**Homo sapiens Zinc finger protein SNAI1 (SNAI1) [O95863]**

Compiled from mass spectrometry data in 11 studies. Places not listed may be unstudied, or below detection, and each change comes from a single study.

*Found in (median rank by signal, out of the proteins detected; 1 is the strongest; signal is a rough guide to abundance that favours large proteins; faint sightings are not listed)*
MD55A3 cells  no. 4600 of 7700 (1 study)

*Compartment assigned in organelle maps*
nucleus  NCI-H1975 cells

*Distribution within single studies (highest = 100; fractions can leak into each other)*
RCH-ACV cells 100, NALM-16 cells 78, MHH-CALL-2 cells 66, REH cells 54, down to CCRF-SB cells 22

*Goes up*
riboflavin-deficient vs 1 µM riboflavin medium, 96 h — human A375 melanoma cells — 3.4-fold (n=5)
MG132 (from 2 h after infection) vs no MG132, in vaccinia virus infection at 12 h — human HFFF-TERT fibroblasts — 8.6-fold (n=3)
elesclomol with CuCl2 vs vehicle (DMSO) — human HT-1080 fibrosarcoma cells — 4.9-fold (n=3)
8 uM Bortezomib (4 h) vs untreated, senescent cells — human IMR90 lung fibroblasts — quantified only in Senescent + Bortezomib (n=4)

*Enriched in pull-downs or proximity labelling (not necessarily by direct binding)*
GFP-LSD1 pull-down vs control pull-down — anti-GFP pull-downs from nuclear extracts of human K562 cells — quantified only in GFP-LSD1 (n=3)

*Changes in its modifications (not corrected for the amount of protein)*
S92 phosphorylation (O95863): rapamycin vs DMSO, both with anti-IgM — human BL-2 Burkitt lymphoma cells — 1.8-fold lower (n=2)
S92 phosphorylation (O95863): copanlisib (24 h) vs vehicle control (24 h) — human pancreatic ductal adenocarcinoma cells — 2-fold lower (n=3)
S92 phosphorylation (O95863): copanlisib plus subasumstat (24 h) vs vehicle control (24 h) — human pancreatic ductal adenocarcinoma cells — 1.8-fold lower (n=3)
S92 phosphorylation (O95863): 4 days vs 0 min of differentiation — human pluripotent stem cells differentiating into cerebral organoids — 2-fold lower (n=4)
S92 phosphorylation (O95863): 8 days vs 0 min of differentiation — human pluripotent stem cells differentiating into cerebral organoids — 1.9-fold lower (n=4)